**HSP90AA1, Heat shock protein HSP 90-alpha in Homo sapiens [P07900] (entries 1 to 262 of 1575)**

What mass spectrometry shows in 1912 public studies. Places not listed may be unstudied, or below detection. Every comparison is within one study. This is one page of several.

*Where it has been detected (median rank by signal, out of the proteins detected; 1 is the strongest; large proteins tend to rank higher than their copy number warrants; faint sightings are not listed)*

HEK293A cells: no. 1 of 4400 (1 study)
OECM-1 cells: no. 2 of 6700 (1 study)
NT2-D1 cells: no. 2 of 4800 (1 study)
T2 cells: no. 2 of 4700 (1 study)
A549 cells (Homo sapiens with Simian adenovirus Y25 with Severe acute respiratory syndrome coronavirus 2): no. 3 of 6400 (1 study)
SK-N-BE(2) cells (Homo sapiens with Human alphaherpesvirus 3): no. 3 of 5600 (1 study)
LNCaP-abl cells: no. 2 of 1900 (1 study)
C-33 A cells: no. 2 of 1400 (1 study)
iPSC-derived retinal pigment epithelium: no. 5 of 7600 (1 study)
WM-266-4 cells: no. 3 of 2500 (1 study)
KM12SM cells: no. 5 of 6700 (1 study)
H1688 cells: no. 3 of 2200 (1 study)
differentiated neural progenitor cells: no. 5 of 5900 (1 study)
DKFZ-BT40 cells: no. 5 of 5600 (1 study)
LS1034 cells: no. 6 of 7900 (1 study)
KM12C cells: no. 6 of 6800 (1 study)
patient-derived tumoroids: no. 6 of 6600 (1 study)
neuroblastoma cells: no. 3 of 1600 (3 studies, 1 to 65)
nasal epithelium ALI culture: no. 5 of 4300 (1 study)
naive pluripotent stem cells: no. 5 of 4300 (1 study)
cholangiocytes: no. 7 of 7500 (1 study)
LNCaP AI cells: no. 7 of 6700 (1 study)
SW480 cells: no. 7 of 6700 (8 studies, middle half 4 to 15)
1321N1 cells: no. 9 of 11000 (1 study)
HMy2.C1R cells: no. 8 of 7700 (1 study)
oocytes: no. 4 of 1900 (1 study)
trophectoderm-like cells: no. 9 of 8600 (1 study)
intrahepatic cholangiocarcinoma cell lines: no. 5 of 2700 (1 study)
fibroblasts (Homo sapiens with human cytomegalovirus): no. 8 of 6600 (1 study)
SUIT-2 cells: no. 5 of 2500 (1 study)
LN-18 cells: no. 5 of 2300 (1 study)
HaCaT cells (Homo sapiens with Human alphaherpesvirus 1): no. 8 of 5800 (1 study)
SiHa cells: no. 4 of 1400 (1 study)
HFFF2 cells (Homo sapiens with Human betaherpesvirus 5): no. 9 of 6800 (1 study)
lymphoma cell lines: no. 11 of 9100 (1 study)
urothelial cells (Homo sapiens with BK polyomavirus): no. 10 of 7500 (1 study)
2-cell embryo: no. 9 of 6100 (1 study)
urothelial cells: no. 10 of 7500 (1 study)
SW480 and SW620 cells: no. 7 of 3700 (1 study)
germinal vesicle oocytes: no. 9 of 6000 (1 study)
RD cells (Homo sapiens with Enterovirus A71): no. 6 of 2600 (1 study)
HCCLM3 cells: no. 9 of 5800 (1 study)
143B cells: no. 8 of 4500 (1 study)
nasal epithelium ALI culture (Homo sapiens with Severe acute respiratory syndrome coronavirus 2): no. 8 of 4300 (1 study)
SKOV3-IP1 cells: no. 10 of 6300 (1 study)
testis: no. 8 of 3900 (2 studies, 6 to 10)
Ewing sarcoma cells: no. 11 of 7300 (1 study)
OVCAR-8 cells: no. 10 of 6000 (3 studies, 4 to 13)
C-28/I2 cells: no. 8 of 3800 (1 study)
HPAF-II cells: no. 8 of 3800 (2 studies, 7 to 9)
NCI-H1568 cells: no. 11 of 7200 (1 study)
A375R cells: no. 10 of 5600 (1 study)
A1847 cells: no. 9 of 4400 (1 study)
HK-2 cells (Homo sapiens with Severe acute respiratory syndrome coronavirus 2): no. 9 of 4300 (1 study)
NCI-H2030 cells: no. 11 of 6500 (2 studies, 8 to 14)
OSU-CLL cells: no. 4 of 840 (1 study)
SK-N-SH cells: no. 8 of 3300 (1 study)
BxPC-3 cells: no. 8 of 2800 (4 studies, 3 to 8)
THP-1 macrophages (Homo sapiens with Vaccinia virus): no. 12 of 7200 (1 study)
HEK293 Flp-In cells: no. 13 of 8400 (1 study)
IMR-32 cells: no. 8 of 3200 (1 study)
SUIT-2.028 cells: no. 6 of 1700 (1 study)
OV81.2 cells: no. 13 of 7200 (1 study)
BT-549 cells: no. 12 of 5900 (4 studies, 4 to 35)
RS4;11 cells: no. 12 of 5800 (1 study)
HFFF-TERT fibroblasts (Homo sapiens with human cytomegalovirus): no. 12 of 5800 (1 study)
HPDE cells: no. 8 of 2500 (1 study)
SK-N-SH cells (Homo sapiens with Japanese encephalitis virus): no. 9 of 3200 (1 study)
BE(2)-C cells: no. 12 of 5400 (2 studies, 8 to 16)
SaOS-2 cells: no. 12 of 5400 (2 studies, 9 to 15)
H1299 cells: no. 14 of 7300 (3 studies, 13 to 17)
iPSC-derived midbrain progenitor cells: no. 14 of 6700 (1 study)
skin-derived mast cells: no. 11 of 4100 (1 study)
renal proximal tubular epithelial cells: no. 15 of 7500 (1 study)
renal proximal tubular epithelial cells (Homo sapiens with BK polyomavirus): no. 15 of 7500 (1 study)
MKL-1 cells (Homo sapiens with Merkel cell polyomavirus): no. 11 of 3900 (1 study)
BT40 cells: no. 12 of 4600 (1 study)
SK-N-SH cells (Homo sapiens with West Nile virus): no. 10 of 3200 (1 study)
2102Ep cells: no. 10 of 3200 (1 study)
PNT1A cells: no. 13 of 5300 (1 study)
SK-MEL-147 cells: no. 16 of 8000 (1 study)
WPMY-1 cells: no. 10 of 3100 (1 study)
liver sinusoidal endothelial cells: no. 15 of 6800 (1 study)
air-liquid interface bronchial epithelial cultures (Homo sapiens with Rhinovirus C): no. 8 of 1900 (1 study)
blastocyst: no. 14 of 5800 (1 study)
peripheral blood leukocytes: no. 12 of 4100 (1 study)
NALM-6 cells: no. 17 of 8100 (1 study)
SK-MEL-2 cells: no. 17 of 8000 (1 study)
PSN1 cells: no. 18 of 8900 (1 study)
CHLA-266 cells: no. 10 of 2700 (1 study)
Merkel cell carcinoma xenograft tumor (Homo sapiens with Mus musculus): no. 20 of 11000 (1 study)
PC-3 and PC-3M cells: no. 10 of 2600 (1 study)
SU-DIPGXIII cells: no. 10 of 2600 (1 study)
AC16 cells (Homo sapiens with Severe acute respiratory syndrome coronavirus 2): no. 13 of 4400 (1 study)
Capan-2 cells: no. 12 of 3700 (2 studies, 11 to 13)
VM-Cub-1 cells: no. 10 of 2400 (1 study)
H1792 cells: no. 11 of 2900 (1 study)
A549 cells (Homo sapiens with Influenza B virus): no. 15 of 5300 (1 study)
HEK293T cells (Homo sapiens with Severe acute respiratory syndrome coronavirus 2): no. 15 of 5200 (1 study)
iPSC-derived cortical neurons: no. 16 of 5500 (2 studies, 9 to 22)
Ishikawa cells: no. 16 of 5400 (2 studies, 12 to 19)
PeTa cells: no. 13 of 3700 (1 study)
HFFF-TERT fibroblasts (Homo sapiens with Human betaherpesvirus 5): no. 18 of 7000 (2 studies, 6 to 30)
HFFF-TERT fibroblasts (Homo sapiens with Vaccinia virus): no. 18 of 6900 (2 studies, 16 to 20)
ACH-3P cells: no. 11 of 2600 (1 study)
imBMEP-A cells: no. 13 of 3500 (1 study)
hematopoietic stem cells: no. 13 of 3500 (1 study)
HFFF-TERT fibroblasts: no. 18 of 6900 (2 studies, 18 to 19)
DLD-1 cells: no. 14 of 4200 (8 studies, middle half 8 to 20)
HCC38 cells: no. 7 of 960 (1 study)
BLM cells: no. 20 of 7700 (1 study)
LS180 cells: no. 24 of 11000 (1 study)
gastric cancer cell lines: no. 20 of 7500 (1 study)
SCaBER cells: no. 17 of 5400 (1 study)
NUGC cells: no. 11 of 2200 (1 study)
HCT116 cells: no. 17 of 5400 (30 studies, middle half 10 to 34)
fibroblasts (Homo sapiens with Murine respirovirus): no. 20 of 7300 (1 study)
A549 cells (Homo sapiens with Severe acute respiratory syndrome coronavirus 2): no. 15 of 4100 (4 studies, 10 to 28)
BJ-5ta cells: no. 19 of 6400 (1 study)
DKFZ-BT66 cells: no. 18 of 5700 (1 study)
SW620 cells: no. 17 of 5000 (6 studies, 4 to 33)
hippocampal graft (Homo sapiens with Mus musculus): no. 21 of 7600 (1 study)
low-grade serous ovarian cancer cells: no. 14 of 3400 (1 study)
PL45 cells: no. 12 of 2500 (1 study)
cultured cancer cells: no. 22 of 8300 (1 study)
Huh7 xenograft tumor (Homo sapiens with Mus musculus): no. 16 of 4400 (1 study)
MCF7 cells: no. 16 of 4200 (37 studies, middle half 9 to 35)
RKO cells: no. 18 of 5600 (8 studies, middle half 12 to 28)
SW1463 cells: no. 23 of 8600 (1 study)
hESC-derived organoids: no. 21 of 7200 (1 study)
SK-N-SH cells (Homo sapiens with Severe acute respiratory syndrome coronavirus 2): no. 17 of 4600 (1 study)
HBEC3-KT cells: no. 17 of 4600 (1 study)
glioma stem cells: no. 21 of 7000 (3 studies, 12 to 27)
CHP-212 cells: no. 11 of 1900 (1 study)
KYSE-270 cells: no. 23 of 8300 (1 study)
KBM-7 cells: no. 22 of 7500 (1 study)
NCI-H1975 cells: no. 19 of 5500 (2 studies, 15 to 23)
Expi293F cells: no. 15 of 3400 (1 study)
92-1 cells: no. 14 of 2900 (1 study)
LPS141 cells: no. 24 of 8200 (1 study)
A549-ACE2 cells: no. 20 of 5700 (3 studies, 18 to 93)
honeycomb cyst airway: no. 16 of 3500 (1 study)
endometrium: no. 17 of 4000 (1 study)
HPNE cells: no. 14 of 2600 (2 studies, 10 to 18)
T-REx-293 cells: no. 23 of 7100 (2 studies, 3 to 43)
Purkinje cells: no. 16 of 3400 (1 study)
AGS cells: no. 20 of 5300 (3 studies, 20 to 48)
MKN cells: no. 13 of 2200 (1 study)
SW1710 cells: no. 14 of 2500 (1 study)
AC16 cells: no. 22 of 6500 (2 studies, 6 to 39)
H9 embryonic stem cells: no. 19 of 4600 (1 study)
UPMM3 cells: no. 16 of 3200 (1 study)
JeKo-1 cells: no. 21 of 5500 (1 study)
HPAC cells: no. 18 of 4300 (2 studies, 13 to 24)
T47D cells: no. 18 of 4300 (8 studies, middle half 14 to 23)
SH-SY5Y cells: no. 24 of 7100 (15 studies, middle half 9 to 34)
UPMD2 cells: no. 16 of 3200 (1 study)
liver metastasis: no. 24 of 7000 (1 study)
A431/CCKBR cells: no. 17 of 3500 (1 study)
cortical organoids: no. 20 of 4800 (5 studies, 13 to 96)
urothelial tumoroids: no. 18 of 3800 (1 study)
A549-ACE2 cells (Homo sapiens with Severe acute respiratory syndrome-related coronavirus): no. 22 of 5700 (1 study)
A549-ACE2 cells (Homo sapiens with Severe acute respiratory syndrome coronavirus 2): no. 22 of 5700 (3 studies, 16 to 98)
COR-L24 cells: no. 27 of 8500 (1 study)
CFPAC-1 cells: no. 14 of 2300 (1 study)
MIA PaCa-2 cells: no. 21 of 5100 (11 studies, middle half 12 to 26)
urothelial tumor cells: no. 18 of 3700 (1 study)
Jurkat cells: no. 21 of 5000 (18 studies, middle half 10 to 32)
MM6 cells: no. 23 of 5900 (1 study)
lymphoblastoid cells: no. 18 of 3600 (2 studies, 14 to 22)
NCM460 cells: no. 11 of 1300 (1 study)
EOL-1 cells: no. 23 of 5900 (1 study)
MNT-1 cells: no. 23 of 5800 (2 studies, 3 to 43)
glioblastoma tumor: no. 17 of 3100 (1 study)
HAP1 cells: no. 26 of 7000 (10 studies, middle half 18 to 38)
A673 cells: no. 24 of 5900 (2 studies, 21 to 26)
H4 cells: no. 22 of 5100 (1 study)
midbrain organoids: no. 20 of 4400 (2 studies, 6 to 35)
iPSC-derived myoblasts: no. 24 of 5700 (1 study)
HFE cells: no. 13 of 1700 (1 study)
epithelial cells: no. 17 of 2900 (1 study)
OE33 cells: no. 22 of 4600 (2 studies, 15 to 28)
QH cells: no. 19 of 3500 (1 study)
22Rv1 cells: no. 23 of 5100 (9 studies, middle half 8 to 72)
K562 cells: no. 25 of 5900 (23 studies, middle half 14 to 43)
Panc 10.05 cells: no. 24 of 5500 (1 study)
WaGa cells (Homo sapiens with Merkel cell polyomavirus): no. 21 of 4200 (1 study)
UM-UC-3 cells: no. 21 of 4100 (2 studies, 8 to 34)
OVCAR-3 cells: no. 28 of 7300 (3 studies, 20 to 29)
EGI-1 cells: no. 25 of 5800 (1 study)
BT12 cells: no. 16 of 2400 (1 study)
A549 cells: no. 26 of 6200 (31 studies, middle half 11 to 38)
Flp-In 293 cells: no. 29 of 7700 (1 study)
SCC13 cells: no. 22 of 4400 (1 study)
BT-474 cells: no. 26 of 5800 (4 studies, 2 to 34)
SupT1 cells: no. 16 of 2300 (1 study)
HEK293T cells: no. 23 of 4700 (48 studies, middle half 8 to 35)
MFM223 and MDA-MB-231 cells: no. 28 of 6900 (1 study)
peripheral blood AML blasts: no. 25 of 5500 (1 study)
KG-1a cells: no. 26 of 6000 (1 study)
HEK293 cells: no. 24 of 5100 (51 studies, middle half 11 to 43)
leukemic stem/progenitor cells: no. 30 of 7800 (1 study)
Ramos cells: no. 23 of 4500 (5 studies, 3 to 56)
upper respiratory tract swabs (Homo sapiens with Severe acute respiratory syndrome coronavirus 2): no. 12 of 1200 (1 study)
bone marrow stromal stem cells: no. 21 of 3700 (1 study)
KG-1 cells: no. 27 of 6000 (1 study)
LM2 cells: no. 30 of 7400 (1 study)
CD4+ CAR-T cells: no. 25 of 5100 (1 study)
SQ20B cells: no. 20 of 3200 (1 study)
UT-7 cells: no. 27 of 5900 (1 study)
EA.hy926 cells: no. 32 of 7900 (2 studies, 24 to 39)
Kasumi-1 cells: no. 24 of 4500 (3 studies, 8 to 27)
brain organoids (Homo sapiens with Oropouche virus): no. 26 of 5200 (1 study)
MEL202 R625G-DEG cells: no. 32 of 7900 (1 study)
KM12 cells: no. 27 of 5500 (2 studies, 1 to 53)
D283 Med cells: no. 36 of 9600 (1 study)
THP-1 cells (Homo sapiens with Semliki Forest virus): no. 26 of 4900 (1 study)
LGG275 astrocytoma cells: no. 27 of 5300 (1 study)
bladder cancer cell lines: no. 26 of 4900 (1 study)
embryo: no. 13 of 1200 (1 study)
telencephalic organoids: no. 29 of 5900 (1 study)
PC-3 cells: no. 26 of 4900 (10 studies, middle half 14 to 38)
HEL92.1.7 cells: no. 29 of 5800 (1 study)
MelJuSo cells: no. 27 of 5000 (2 studies, 21 to 33)
ML-2 cells: no. 29 of 5800 (1 study)
SD-1 cells: no. 29 of 5700 (1 study)
UPMM2 cells: no. 21 of 3000 (1 study)
MOLT-4 cells: no. 29 of 5600 (2 studies, 6 to 52)
A375 cells: no. 29 of 5500 (15 studies, middle half 18 to 32)
colon organoids: no. 23 of 3300 (3 studies, 10 to 31)
Huh7 cells (Homo sapiens with SARS coronavirus): no. 32 of 6500 (1 study)
U1 cells (Homo sapiens with Human immunodeficiency virus 1): no. 32 of 6400 (1 study)
NIH:OVCAR-3 cells: no. 28 of 4900 (1 study)
JSQ-3 cells: no. 23 of 3300 (1 study)
pancreatic cancer cell lines: no. 24 of 3500 (1 study)
LN-229 cells: no. 18 of 2000 (2 studies, 15 to 21)
patient-derived glioblastoma cells: no. 26 of 4100 (1 study)
U251 cells: no. 30 of 5400 (3 studies, 26 to 32)
bone marrow reticulocytes: no. 17 of 1700 (1 study)
pluripotent stem cell-derived neurons: no. 26 of 4100 (1 study)
breast cell lines: no. 20 of 2300 (1 study)
dorsolateral prefrontal cortex: no. 22 of 2800 (1 study)
perirhinal cortex: no. 29 of 4900 (1 study)
iPS cells: no. 24 of 3400 (5 studies, 5 to 32)
MDA-MB-231-LM2 cells: no. 31 of 5600 (1 study)
T-ALL cells: no. 29 of 4800 (2 studies, 21 to 37)
brainstem organoids: no. 23 of 3000 (1 study)
CA1 region of hippocampus: no. 31 of 5300 (1 study)
peripheral blood leukemia cells: no. 32 of 5600 (3 studies, 17 to 60)
podocytes: no. 22 of 2700 (2 studies, 14 to 30)
jejunal enteroids: no. 35 of 6700 (1 study)
LX-2 cells: no. 36 of 7300 (2 studies, 14 to 59)
MEG-01 cells: no. 36 of 7300 (2 studies, 28 to 45)
umbilical cord blood: no. 20 of 2200 (1 study)
LS174T cells: no. 30 of 4700 (2 studies, 21 to 38)
small airway: no. 22 of 2600 (1 study)
MCF7 and T47D cells: no. 37 of 7400 (1 study)
GAMG cells: no. 36 of 7000 (2 studies, 35 to 37)
OMM2.5 cells: no. 25 of 3400 (1 study)
entorhinal cortex: no. 30 of 4800 (1 study)
valve interstitial cells: no. 38 of 7600 (1 study)
tumor pericytes: no. 33 of 5600 (1 study)